**Dcaf4 – DDB1- and CUL4-associated factor 4 in Mus musculus**

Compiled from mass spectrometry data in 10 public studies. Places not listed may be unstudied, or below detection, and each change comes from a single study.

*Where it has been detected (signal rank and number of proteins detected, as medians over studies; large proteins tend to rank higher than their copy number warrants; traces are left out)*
• CD8+ T cells	rank 4100 of 6500 (1 study)
• IMG microglial cells	rank 4700 of 7800 (2 studies, 3700 to 5700)

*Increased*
• primary B cells from mouse lymph nodes; activated vs naive: quantified only in Activated control (n=3)
• primary CD4+ T cells from mice transduced with an empty vector; CD3/CD28 activation for 24 h vs non-stimulated, empty vector: 1.5-fold (n=4)
• primary CD4+ T cells from mice transduced with an empty vector; CD3/CD28 activation for 48 h vs non-stimulated, empty vector: 1.6-fold (n=4)
• CD8+ T cells from wild-type mice; CD3/CD28 stimulation for 48 h vs not stimulated, Foxk1 knockout: 1.6-fold (n=4)
• mouse E14Tg2a embryonic stem cells; epiblast-like stem cells (72 h) vs 2iL ground state: quantified only in EpiLSC (n=3)
• mouse E14Tg2a embryonic stem cells; 2iL to serum/LIF for 1 day vs 2iL: quantified only in SL day 1 (n=3)
• mouse E14Tg2a embryonic stem cells; 2iL to serum/LIF for 3 days vs 2iL: quantified only in SL day 3 (n=3)
• mouse embryonic stem cell-derived gastruloids; 48 h vs 0 h: 1.8-fold (n=3)

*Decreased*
• splenic follicular B cells from mice, sorted and activated in culture with anti-IgM and IL-4 for 24 h; Myc knockout vs control: 1.6-fold (n=3)
• mouse embryonic stem cell-derived gastruloids; 72 h vs 0 h: 1.5-fold (n=3)
• mouse embryonic stem cell-derived gastruloids; 96 h vs 0 h: 2.7-fold (n=3)
• mouse embryonic stem cell-derived gastruloids; 120 h vs 0 h: 2.6-fold (n=3)
• oocytes isolated from mouse ovaries; postnatal day 5 vs day 2: quantified only in P2 (n=6)

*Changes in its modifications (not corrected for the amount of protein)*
• S19 phosphorylation (Q99LF7): mouse embryonic stem cells (E14TG2a) differentiated towards epiblast-like cells; 30 min of epiblast-like cell induction vs untreated: 3.9-fold lower (n=4)